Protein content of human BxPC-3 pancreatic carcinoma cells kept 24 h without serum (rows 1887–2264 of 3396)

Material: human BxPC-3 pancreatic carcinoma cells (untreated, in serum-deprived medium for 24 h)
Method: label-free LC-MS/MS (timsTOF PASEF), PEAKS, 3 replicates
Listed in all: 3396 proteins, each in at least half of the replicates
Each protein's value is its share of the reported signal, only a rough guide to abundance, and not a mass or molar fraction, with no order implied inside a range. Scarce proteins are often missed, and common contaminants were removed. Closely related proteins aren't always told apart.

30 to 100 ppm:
AAAS
AACS
AASS
AATF
ABCF3
ABHD11
ACADSB
ACSF3
ADRM1
AFG2A
AKR1C3
ALAD
ALDH16A1
ALDH7A1
ANAPC2
ANKRD28
ANXA10
AP1B1
APOBEC3C
APOOL
ARF1
ARIH1
ASL
ATAD1
ATP1B1
ATP2C1
ATP5MK
ATP6V0D1
ATP6V1C1
ATXN10
BAG2
BPNT1
BRCC3
BRD3
BRK1
C5orf22
CAPG
CASP4
CASTOR2
CCDC12
CCDC25
CCNK
CDC40
CDC73
CDCP1
CDH3
CDK2
CHCHD3
CLPB
CLPTM1L
CLPX
COG2
COG5
COMMD9
COPZ1
CORO2A
CPD
CPSF3
CRK
CRLF3
CSTF3
CTSL
CUL3
DBN1
DCAF7
DCAF8
DCXR
DDAH2
DDX27
DDX47
DDX52
DEF6
DHRS7
DHX30
DHX38
DLAT
DLG1
DLG3
DNAJA3
DNAJB4
DNAJC11
DNTTIP2
DOCK5
DPM1
DRAP1
DUSP3
DYNLL1
EEFSEC
EHBP1
EIF2D
EIF4G3
EMC2
EML3
ENDOD1
EPS15
ERAP1
ERCC6L
ERGIC2
EXOC8
F3
FASTKD2
FAU
FBXL18
FKBP8
FLII
FLOT2
FMR1
FNTB
FZD6
GGH
GIGYF2
GLA
GNA11
GNA15
GRB2
GRK2
GSTZ1
GTF2F1
GTF3C1
GTPBP1
GUK1
H2AC21
HDAC2
HDHD5
HEATR1
HEATR3
HEBP1
HINT2
HK2
HM13
HMGCL
HNRNPR
HSPA14
IFIT5
IGF2BP3
INTS1
INTS14
INTS5
INTS7
IVD
KCMF1
KDELR2
KIAA1217
KIF23
KIF4A
KPNA3
KRI1
L2HGDH
LACTB
LAMA5
LAMB3
LANCL1
LANCL2
LARP4
LARP7
LBR
LIMS1
LONP1
LRP1
LRPAP1
LRRFIP2
LSM8
LSR
LY75
LYAR
MAGED2
MAN2A1
MAPK13
MAPK3
MAPRE2
MARK3
MED24
MFN2
MGMT
MIA2
MLKL
MPG
MPP7
MRPL22
MRPL27
MRPL45
MRPS23
MRPS24
MRPS30
MRPS33
MRPS34
MRPS9
MSH6
MTM1
MVD
MYCBP
MYG1
NAA25
NAXE
NCAPH
NCK1
NDC1
NDUFAF4
NDUFS2
NDUFS3
NEDD4
NELFCD
NFKB2
NKRF
NME2P1
NOC4L
NUCB2
NUP43
NUP50
NUP93
ODR4
OGA
OGFR
ORC2
OSBPL11
OSBPL8
OSGEP
PACSIN3
PAPSS1
PARN
PAWR
PBRM1
PCYT2
PDHX
PDPK1
PDPR
PEX19
PFDN2
PHLDB2
PIR
PITHD1
PITPNA
PKN2
PKP1
PLCD3
PLEC
PLEKHA1
PLEKHA5
PLRG1
POGLUT3
POLD2
POLR1A
POLR2J
PPIL4
PPP1R13L
PPP1R18
PPP2R5C
PPP2R5D
PPP4R3A
PRC1
PRKAB1
PROCR
PRXL2B
PSMD9
PTPN23
PUM1
PUS7
QSOX2
RAB2A
RAB35
RAB5C
RAB9A
RAE1
RAI14
RALA
RALBP1
RASAL2
RBBP6
RBM15
RBM28
REPS1
RIN1
RIOK1
RIPK1
RPA3
RPF2
RPL7L1
RPS6KA4
RUFY1
SAMD4B
SAR1A
SCEL
SDF2
SEC16A
SEL1L
SERF2
SETD3
SFXN1
SGPL1
SH3GL1
SH3GLB1
SHC1
SHTN1
SKIC2
SKIC3
SLC25A10
SLC25A11
SLC25A24
SLC38A1
SLC39A7
SMAP
SMARCD2
SNRPA
SNTB2
SNX2
SPATS2
SPC24
SPCS2
SPG7
SRSF2
SRSF6
SRSF9
STK26
STK39
STUB1
SUPT6H
SYNJ2BP
TACO1
TANC1
TAX1BP3
TELO2
TERF2IP
THOC3
THYN1
TK1
TLN2
TMBIM6
TMEM106B
TMEM214
TMEM59
TMX3
TOM1L2
TOMM22
TP53RK
TP63
TPD52L1
TPX2
TRA2A
TRIP11
TRMT61A
TSNAX
TSR1
TTC9C
TXNL1
UBE2Q1
UBE3A
UBE3C
UBQLN1
UBR5
UFC1
UGT8
USP24
USP39
UTP18
VAT1
VPS4B
VWA8
WAPL
WASL
WDR18
WDR4
WDR43
WDR6
WDR70
WDR82
XRN1
YBX3
YME1L1
YY1
ZC3H18
ZFYVE16
ZNF207
ZNF384
ZNF598
ZNF622
ZNF787
ZW10
ZYX